Title: Whole-cell proteome of interferon-treated human A549 cells expressing V5-tagged EGFP (1 to 322 of 4521)

A549 is a human lung adenocarcinoma cell line widely used in respiratory virus research. Here the cells carried a doxycycline-inducible V5-tagged EGFP as a neutral control transgene. They were induced and treated with interferon-alpha to trigger expression of interferon-stimulated genes, and total cell lysates were analysed.

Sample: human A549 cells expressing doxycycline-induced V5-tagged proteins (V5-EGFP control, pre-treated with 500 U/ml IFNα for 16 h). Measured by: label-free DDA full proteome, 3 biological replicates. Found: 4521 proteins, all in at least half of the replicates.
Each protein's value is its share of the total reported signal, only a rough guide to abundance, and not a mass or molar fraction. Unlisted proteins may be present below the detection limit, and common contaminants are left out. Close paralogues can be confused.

gene,description,abundance (%),seen_in
KRT18,"Keratin, type I cytoskeletal 18",1.6,3/3
ACTG1,"Actin, cytoplasmic 2",1.4,3/3
VIM,Vimentin,1.3,3/3
ANXA2/ANXA2P2,Annexin A2,1.1,3/3
KRT8,"Keratin, type II cytoskeletal 8",1.1,3/3
H2AX/H2AC1,Histone H2AX,1,3/3
ALDH1A1,Aldehyde dehydrogenase 1A1,1,3/3
PKM,Pyruvate kinase PKM,0.99,3/3
GAPDH,Glyceraldehyde-3-phosphate dehydrogenase,0.81,3/3
H4C1,Histone H4,0.81,3/3
AKR1B10,Aldo-keto reductase family 1 member B10,0.8,3/3
EEF1A1/EEF1A1P5,Elongation factor 1-alpha 1,0.77,3/3
TMSB4X,Thymosin beta-4,0.76,3/3
TXN,Thioredoxin,0.74,3/3
ACTC1/ACTA1/ACTG2/…,"Actin, alpha cardiac muscle 1",0.72,3/3
S100A6,Protein S100-A6,0.69,3/3
HNRNPA2B1,Heterogeneous nuclear ribonucleoproteins A2/B1,0.68,3/3
AKR1C3,Aldo-keto reductase family 1 member C3,0.65,3/3
ANXA1,Annexin A1,0.64,3/3
YWHAE,14-3-3 protein epsilon,0.61,3/3
ENO1,Alpha-enolase,0.59,3/3
PRDX1,Peroxiredoxin-1,0.53,3/3
HSP90AA1,Heat shock protein HSP 90-alpha,0.53,3/3
TUBB4B,Tubulin beta-4B chain,0.51,3/3
PFN1,Profilin-1,0.5,3/3
RPS27A,Ubiquitin-ribosomal protein eS31 fusion protein,0.5,3/3
NPM1,Nucleophosmin,0.49,3/3
HSPA8,Heat shock cognate 71 kDa protein,0.49,3/3
PPIA,Peptidyl-prolyl cis-trans isomerase A,0.48,3/3
TPI1,Triosephosphate isomerase,0.47,3/3
LDHA,L-lactate dehydrogenase A chain,0.47,3/3
G6PD,Glucose-6-phosphate 1-dehydrogenase,0.45,3/3
HSP90AB1,Heat shock protein HSP 90-beta,0.45,3/3
TKT,Transketolase,0.43,3/3
HSPA6,Heat shock 70 kDa protein 6,0.43,3/3
AKR1C1,Aldo-keto reductase family 1 member C1,0.41,3/3
CFL1,Cofilin-1,0.38,3/3
ALDOA,Fructose-bisphosphate aldolase A,0.37,3/3
AKR1C2,Aldo-keto reductase family 1 member C2,0.37,3/3
HNRNPA1/HNRNPA1L2,Heterogeneous nuclear ribonucleoprotein A1,0.36,3/3
LDHB,L-lactate dehydrogenase B chain,0.36,3/3
HSP90B1,Endoplasmin,0.35,3/3
KRT7,"Keratin, type II cytoskeletal 7",0.35,3/3
H1-2,Histone H1.2,0.34,3/3
ALDH3A1,"Aldehyde dehydrogenase, dimeric NADP-preferring",0.33,3/3
S100A4,Protein S100-A4,0.33,3/3
NQO1,NAD(P)H dehydrogenase [quinone] 1,0.32,3/3
S100A10,Protein S100-A10,0.31,3/3
ETFA,"Electron transfer flavoprotein subunit alpha, mitochondrial",0.31,3/3
HSPD1,"60 kDa heat shock protein, mitochondrial",0.31,3/3
PGK1,Phosphoglycerate kinase 1,0.31,3/3
TMSB10,Thymosin beta-10,0.3,3/3
EIF5A/EIF5AL1,Eukaryotic translation initiation factor 5A-1,0.3,3/3
AKR1B1,Aldo-keto reductase family 1 member B1,0.29,3/3
CSE1L,Exportin-2,0.28,3/3
SFN,14-3-3 protein sigma,0.28,3/3
PGD,"6-phosphogluconate dehydrogenase, decarboxylating",0.28,3/3
RPLP2,Large ribosomal subunit protein P2,0.28,3/3
GPI,Glucose-6-phosphate isomerase,0.27,3/3
CALM3/CALM2/CALM1,Calmodulin-3,0.27,3/3
TAGLN2,Transgelin-2,0.26,3/3
HSPE1,"10 kDa heat shock protein, mitochondrial",0.26,3/3
TUBB,Tubulin beta chain,0.25,3/3
SLC25A5,ADP/ATP translocase 2,0.24,3/3
ACTN4,Alpha-actinin-4,0.24,3/3
HSPA1A/HSPA1B,Heat shock 70 kDa protein 1A,0.24,3/3
YWHAZ,14-3-3 protein zeta/delta,0.24,3/3
HMGN3,High mobility group nucleosome-binding domain-containing protein 3,0.23,3/3
HNRNPA0,Heterogeneous nuclear ribonucleoprotein A0,0.23,3/3
GSTP1,Glutathione S-transferase P,0.23,3/3
RPS20,Small ribosomal subunit protein uS10,0.22,3/3
RPS12,Small ribosomal subunit protein eS12,0.22,3/3
SLC3A2,Amino acid transporter heavy chain SLC3A2,0.21,3/3
S100A11,Protein S100-A11,0.21,3/3
MDH2,"Malate dehydrogenase, mitochondrial",0.21,3/3
RPL7,Large ribosomal subunit protein uL30,0.2,3/3
ANXA4,Annexin A4,0.2,3/3
RPL15,Large ribosomal subunit protein eL15,0.19,3/3
HNRNPC,Heterogeneous nuclear ribonucleoproteins C1/C2,0.19,3/3
RPS19,Small ribosomal subunit protein eS19,0.19,3/3
UGDH,UDP-glucose 6-dehydrogenase,0.19,3/3
RPS14,Small ribosomal subunit protein uS11,0.19,3/3
RPSA,Small ribosomal subunit protein uS2,0.19,3/3
NME1,Nucleoside diphosphate kinase A,0.18,3/3
EIF4A1,Eukaryotic initiation factor 4A-I,0.18,3/3
RPS13,Small ribosomal subunit protein uS15,0.18,3/3
AGR2,Anterior gradient protein 2 homolog,0.18,3/3
FLNA,Filamin-A,0.18,3/3
BLVRB,Flavin reductase (NADPH),0.17,3/3
RPS10,Small ribosomal subunit protein eS10,0.17,3/3
TPT1,Translationally-controlled tumor protein,0.17,3/3
HSPB1,Heat shock protein beta-1,0.17,3/3
C1QBP,"Complement component 1 Q subcomponent-binding protein, mitochondrial",0.16,3/3
HSPA5,Endoplasmic reticulum chaperone BiP,0.16,3/3
AHNAK,Neuroblast differentiation-associated protein AHNAK,0.16,3/3
RPS18,Small ribosomal subunit protein uS13,0.16,3/3
EEF2,Elongation factor 2,0.16,3/3
RPS4X,"Small ribosomal subunit protein eS4, X isoform",0.16,3/3
RAN,GTP-binding nuclear protein Ran,0.16,3/3
P4HB,Protein disulfide-isomerase,0.16,3/3
NCL,Nucleolin,0.16,3/3
ISG15,Ubiquitin-like protein ISG15,0.16,3/3
RFC2,Replication factor C subunit 2,0.16,3/3
RPL17,Large ribosomal subunit protein uL22,0.16,3/3
PPIB,Peptidyl-prolyl cis-trans isomerase B,0.16,3/3
EEF1G,Elongation factor 1-gamma,0.16,3/3
UCHL1,Ubiquitin carboxyl-terminal hydrolase isozyme L1,0.15,3/3
MIF,Macrophage migration inhibitory factor,0.15,3/3
TALDO1,Transaldolase,0.15,3/3
YWHAB,14-3-3 protein beta/alpha,0.15,3/3
RPS3A,Small ribosomal subunit protein eS1,0.15,3/3
YWHAQ,14-3-3 protein theta,0.15,3/3
RPS25,Small ribosomal subunit protein eS25,0.15,3/3
RPL12,Large ribosomal subunit protein uL11,0.15,3/3
HNRNPH1,Heterogeneous nuclear ribonucleoprotein H,0.15,3/3
RPS2,Small ribosomal subunit protein uS5,0.14,3/3
EZR,Ezrin,0.14,3/3
RPL5,Large ribosomal subunit protein uL18,0.14,3/3
HSPA9,"Stress-70 protein, mitochondrial",0.14,3/3
RPS17,Small ribosomal subunit protein eS17,0.14,3/3
PTMA,Prothymosin alpha,0.14,3/3
VCP,Transitional endoplasmic reticulum ATPase,0.14,3/3
RPL23A,Large ribosomal subunit protein uL23,0.14,3/3
FLNB,Filamin-B,0.14,3/3
CALR,Calreticulin,0.14,3/3
PGAM1,Phosphoglycerate mutase 1,0.13,3/3
ATP5F1B,"ATP synthase F(1) complex subunit beta, mitochondrial",0.13,3/3
CANX,Calnexin,0.13,3/3
CCT2,T-complex protein 1 subunit beta,0.13,3/3
PLA2G4A,Cytosolic phospholipase A2,0.13,3/3
YBX1,Y-box-binding protein 1,0.13,3/3
RPL10A,Large ribosomal subunit protein uL1,0.13,3/3
ATP5MC1/ATP5MC2/ATP5MC3,"ATP synthase F(0) complex subunit C1, mitochondrial",0.13,3/3
RPS7,Small ribosomal subunit protein eS7,0.13,3/3
RPL31,Large ribosomal subunit protein eL31,0.13,3/3
CSRP1,Cysteine and glycine-rich protein 1,0.13,3/3
PFKM,"ATP-dependent 6-phosphofructokinase, muscle type",0.13,3/3
PTGES3,Prostaglandin E synthase 3,0.13,3/3
MYL6,Myosin light polypeptide 6,0.13,3/3
RPL4,Large ribosomal subunit protein uL4,0.12,3/3
HMGB1,High mobility group protein B1,0.12,3/3
RPL27A,Large ribosomal subunit protein uL15,0.12,3/3
PCBP1,Poly(rC)-binding protein 1,0.12,3/3
LGALS1,Galectin-1,0.12,3/3
DDX5,Probable ATP-dependent RNA helicase DDX5,0.12,3/3
LMNA,Prelamin-A/C,0.12,3/3
RACK1,Small ribosomal subunit protein RACK1,0.12,3/3
RPS8,Small ribosomal subunit protein eS8,0.12,3/3
RPL8,Large ribosomal subunit protein uL2,0.12,3/3
RPL23,Large ribosomal subunit protein uL14,0.12,3/3
RPL7A,Large ribosomal subunit protein eL8,0.12,3/3
RPS23,Small ribosomal subunit protein uS12,0.12,3/3
RPS5,Small ribosomal subunit protein uS7,0.12,3/3
CCT3,T-complex protein 1 subunit gamma,0.12,3/3
GNL3,Guanine nucleotide-binding protein-like 3,0.12,3/3
SOD1,Superoxide dismutase [Cu-Zn],0.12,3/3
RPL19,Large ribosomal subunit protein eL19,0.12,3/3
RPL22,Large ribosomal subunit protein eL22,0.12,3/3
RPS28,Small ribosomal subunit protein eS28,0.12,3/3
YWHAG,14-3-3 protein gamma,0.12,3/3
CRIP1,Cysteine-rich protein 1,0.12,3/3
RPLP0/RPLP0P6,Large ribosomal subunit protein uL10,0.12,3/3
EEF1A2,Elongation factor 1-alpha 2,0.12,3/3
DPYSL2,Dihydropyrimidinase-related protein 2,0.11,3/3
ANXA5,Annexin A5,0.11,3/3
RPL13,Large ribosomal subunit protein eL13,0.11,3/3
STIP1,Stress-induced-phosphoprotein 1,0.11,3/3
TGM2,Protein-glutamine gamma-glutamyltransferase 2,0.11,3/3
VDAC1,Non-selective voltage-gated ion channel VDAC1,0.11,3/3
HNRNPU,Heterogeneous nuclear ribonucleoprotein U,0.11,3/3
ACLY,ATP-citrate synthase,0.11,3/3
H2AZ2/H2AZ1,Histone H2A.V,0.11,3/3
SET/SETSIP,Protein SET,0.11,3/3
RPS6,Small ribosomal subunit protein eS6,0.11,3/3
RPL29,Large ribosomal subunit protein eL29,0.11,3/3
RPL3,Large ribosomal subunit protein uL3,0.11,3/3
SLC7A5,Large neutral amino acids transporter small subunit 1,0.11,3/3
COX4I1,"Cytochrome c oxidase subunit 4 isoform 1, mitochondrial",0.11,3/3
RPS15A,Small ribosomal subunit protein uS8,0.1,3/3
RPL18A,Large ribosomal subunit protein eL20,0.1,3/3
PCNA,Proliferating cell nuclear antigen,0.1,3/3
RPS3,Small ribosomal subunit protein uS3,0.1,3/3
TXNRD1,"Thioredoxin reductase 1, cytoplasmic",0.1,3/3
PDIA3,Protein disulfide-isomerase A3,0.1,3/3
RPL28,Large ribosomal subunit protein eL28,0.1,3/3
RPS16,Small ribosomal subunit protein uS9,0.1,3/3
RPL6,Large ribosomal subunit protein eL6,0.1,3/3
RPS9,Small ribosomal subunit protein uS4,0.1,3/3
EPHX1,Epoxide hydrolase 1,0.1,3/3
BANF1,Barrier-to-autointegration factor,0.1,3/3
RPS26/RPS26P11,Small ribosomal subunit protein eS26,0.1,3/3
HNRNPL,Heterogeneous nuclear ribonucleoprotein L,0.1,3/3
RPL11,Large ribosomal subunit protein uL5,0.099,3/3
HSP90AB2P,Putative heat shock protein HSP 90-beta 2,0.099,3/3
FASN,Fatty acid synthase,0.098,3/3
CYB5B,Cytochrome b5 type B,0.097,3/3
PLEC,Plectin,0.097,3/3
EEF1B2,Elongation factor 1-beta,0.097,3/3
HMGA1,High mobility group protein HMG-I/HMG-Y,0.096,3/3
RPS11,Small ribosomal subunit protein uS17,0.096,3/3
RPLP1,Large ribosomal subunit protein P1,0.095,3/3
KPNB1,Importin subunit beta-1,0.094,3/3
LASP1,LIM and SH3 domain protein 1,0.094,3/3
AHCY,Adenosylhomocysteinase,0.093,3/3
RAB10,Ras-related protein Rab-10,0.093,3/3
HNRNPDL,Heterogeneous nuclear ribonucleoprotein D-like,0.092,3/3
AHSA1,Activator of 90 kDa heat shock protein ATPase homolog 1,0.092,3/3
RPL10,Large ribosomal subunit protein uL16,0.092,3/3
PARK7,Parkinson disease protein 7,0.092,3/3
NONO,Non-POU domain-containing octamer-binding protein,0.092,3/3
RPS27,Small ribosomal subunit protein eS27,0.091,3/3
TUBB8,Tubulin beta-8 chain,0.091,3/3
CLTC,Clathrin heavy chain 1,0.09,3/3
PABPC1/PABPC3,Polyadenylate-binding protein 1,0.09,3/3
RPL27,Large ribosomal subunit protein eL27,0.09,3/3
CSTB,Cystatin-B,0.089,3/3
SUMO2,Small ubiquitin-related modifier 2,0.088,3/3
RPL13A,Large ribosomal subunit protein uL13,0.088,3/3
HINT1,Adenosine 5'-monophosphoramidase HINT1,0.087,3/3
SFPQ,"Splicing factor, proline- and glutamine-rich",0.087,3/3
PRDX3,"Thioredoxin-dependent peroxide reductase, mitochondrial",0.087,3/3
IDH1,Isocitrate dehydrogenase [NADP] cytoplasmic,0.087,3/3
PRDX6,Peroxiredoxin-6,0.087,3/3
ALYREF,THO complex subunit 4,0.087,3/3
CROCC,Rootletin,0.086,3/3
MSN,Moesin,0.086,3/3
NAP1L1,Nucleosome assembly protein 1-like 1,0.086,3/3
PEBP1,Phosphatidylethanolamine-binding protein 1,0.085,3/3
RPL26,Large ribosomal subunit protein uL24,0.085,3/3
CCT6A,T-complex protein 1 subunit zeta,0.085,3/3
DNAJA1,DnaJ homolog subfamily A member 1,0.084,3/3
HNRNPAB,Heterogeneous nuclear ribonucleoprotein A/B,0.083,3/3
PTBP1,Polypyrimidine tract-binding protein 1,0.083,3/3
H1-3,Histone H1.3,0.082,3/3
IMUP,Immortalization up-regulated protein,0.082,3/3
HNRNPD,Heterogeneous nuclear ribonucleoprotein D0,0.082,3/3
RAB1A,Ras-related protein Rab-1A,0.08,3/3
TPM4,Tropomyosin alpha-4 chain,0.08,3/3
MDH1,"Malate dehydrogenase, cytoplasmic",0.08,3/3
ACTN1,Alpha-actinin-1,0.08,3/3
FKBP1A,Peptidyl-prolyl cis-trans isomerase FKBP1A,0.079,3/3
CPLX2,Complexin-2,0.079,3/3
TCP1,T-complex protein 1 subunit alpha,0.079,3/3
CCT7,T-complex protein 1 subunit eta,0.078,3/3
RPL24,Large ribosomal subunit protein eL24,0.077,3/3
CCT5,T-complex protein 1 subunit epsilon,0.077,3/3
RPL18,Large ribosomal subunit protein eL18,0.076,3/3
PSME1,Proteasome activator complex subunit 1,0.076,3/3
PRDX5,"Peroxiredoxin-5, mitochondrial",0.076,3/3
GSR,"Glutathione reductase, mitochondrial",0.075,3/3
HNRNPA3,Heterogeneous nuclear ribonucleoprotein A3,0.075,3/3
KIF3B,Kinesin-like protein KIF3B,0.075,3/3
GDI2,Rab GDP dissociation inhibitor beta,0.074,3/3
PDIA6,Protein disulfide-isomerase A6,0.074,3/3
PDIA4,Protein disulfide-isomerase A4,0.074,3/3
KYNU,Kynureninase,0.074,3/3
COTL1,Coactosin-like protein,0.074,3/3
MGST1,Microsomal glutathione S-transferase 1,0.074,3/3
MYH9,Myosin-9,0.074,3/3
VDAC2,Non-selective voltage-gated ion channel VDAC2,0.074,3/3
PTMS,Parathymosin,0.073,3/3
ARF1/ARF3,ADP-ribosylation factor 1,0.073,3/3
SYNCRIP,Heterogeneous nuclear ribonucleoprotein Q,0.073,3/3
CYCS,Cytochrome c,0.072,3/3
ACE2,Angiotensin-converting enzyme 2,0.072,3/3
CLIC1,Chloride intracellular channel protein 1,0.071,3/3
PHB1,Prohibitin 1,0.071,3/3
PHB2,Prohibitin-2,0.071,3/3
GOT2,"Aspartate aminotransferase, mitochondrial",0.071,3/3
BASP1,Brain acid soluble protein 1,0.071,3/3
OLA1,Obg-like ATPase 1,0.071,3/3
FUS,RNA-binding protein FUS,0.07,3/3
DDX3X,ATP-dependent RNA helicase DDX3X,0.07,3/3
NACA,Nascent polypeptide-associated complex subunit alpha,0.07,3/3
SRSF2,Serine/arginine-rich splicing factor 2,0.07,3/3
STAT1,Signal transducer and activator of transcription 1-alpha/beta,0.069,3/3
IFI35,Interferon-induced 35 kDa protein,0.069,3/3
MATR3,Matrin-3,0.069,3/3
ALDOC,Fructose-bisphosphate aldolase C,0.069,3/3
RPS21,Small ribosomal subunit protein eS21,0.069,3/3
DSTN,Destrin,0.068,3/3
ARHGDIA,Rho GDP-dissociation inhibitor 1,0.068,3/3
RPS15,Small ribosomal subunit protein uS19,0.068,3/3
NUDC,Nuclear migration protein nudC,0.068,3/3
ECH1,"Delta(3,5)-Delta(2,4)-dienoyl-CoA isomerase, mitochondrial",0.067,3/3
FAU,Ubiquitin-like FUBI-ribosomal protein eS30 fusion protein,0.067,3/3
CDH2,Cadherin-2,0.067,2/3
RPL35,Large ribosomal subunit protein uL29,0.067,3/3
LRRC59,Leucine-rich repeat-containing protein 59,0.067,3/3
MX1,Interferon-induced GTP-binding protein Mx1,0.066,3/3
PA2G4,Proliferation-associated protein 2G4,0.066,3/3
PSMD11,26S proteasome non-ATPase regulatory subunit 11,0.066,3/3
CCT8,T-complex protein 1 subunit theta,0.066,3/3
COX5B,"Cytochrome c oxidase subunit 5B, mitochondrial",0.066,3/3
MT-CO2,Cytochrome c oxidase subunit 2,0.065,3/3
SERBP1,SERPINE1 mRNA-binding protein 1,0.065,3/3
WARS1,"Tryptophan--tRNA ligase, cytoplasmic",0.065,3/3
PFKP,"ATP-dependent 6-phosphofructokinase, platelet type",0.064,3/3
RTN4,Reticulon-4,0.064,3/3
CS,"Citrate synthase, mitochondrial",0.064,3/3
VCL,Vinculin,0.064,3/3
KHSRP,Far upstream element-binding protein 2,0.064,3/3
TUFM,"Elongation factor Tu, mitochondrial",0.063,3/3
COX5A,"Cytochrome c oxidase subunit 5A, mitochondrial",0.063,3/3
PSMA1,Proteasome subunit alpha type-1,0.063,3/3
PSME2,Proteasome activator complex subunit 2,0.063,3/3
UBE2V1,Ubiquitin-conjugating enzyme E2 variant 1,0.063,3/3
PSMA5,Proteasome subunit alpha type-5,0.063,3/3
DUT,"Deoxyuridine 5'-triphosphate nucleotidohydrolase, mitochondrial",0.063,3/3
B2M,Beta-2-microglobulin,0.063,3/3
RAB11B,Ras-related protein Rab-11B,0.063,3/3
BTF3,Transcription factor BTF3,0.062,3/3
GANAB,Neutral alpha-glucosidase AB,0.062,3/3
HUWE1,E3 ubiquitin-protein ligase HUWE1,0.062,3/3
SPTAN1,"Spectrin alpha chain, non-erythrocytic 1",0.062,3/3
FABP5,Fatty acid-binding protein 5,0.062,3/3
RPL14,Large ribosomal subunit protein eL14,0.062,3/3
STMN1,Stathmin,0.061,3/3
XRCC6,X-ray repair cross-complementing protein 6,0.061,3/3
ITGB1,Integrin beta-1,0.061,3/3
CCT4,T-complex protein 1 subunit delta,0.061,3/3
HNRNPF,Heterogeneous nuclear ribonucleoprotein F,0.061,3/3

Keratins 18 and 8, cytoskeletal and glycolytic proteins head the list, and keratin 7 is also abundant. Detoxifying enzymes are prominent: aldo-keto reductases AKR1B10 and AKR1C1–3, ALDH1A1, ALDH3A1 and NQO1, which A549 cells are known to express at high levels. Values are shares of the total protein signal, not absolute amounts.